Title: GLUD1 Glutamate dehydrogenase 1, mitochondrial, Felis catus

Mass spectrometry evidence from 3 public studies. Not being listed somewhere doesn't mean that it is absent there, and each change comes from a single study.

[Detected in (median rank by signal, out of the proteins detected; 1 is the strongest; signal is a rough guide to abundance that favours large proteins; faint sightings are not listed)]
brain	rank 36 of 1300 (1 study)
renal cortex	rank 70 of 2600 (1 study)
renal medulla	rank 120 of 2400 (1 study)

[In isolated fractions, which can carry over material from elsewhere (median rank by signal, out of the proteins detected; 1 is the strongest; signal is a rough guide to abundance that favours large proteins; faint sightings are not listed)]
kidney, amyloid fibril extract	rank 55 of 390 (1 study)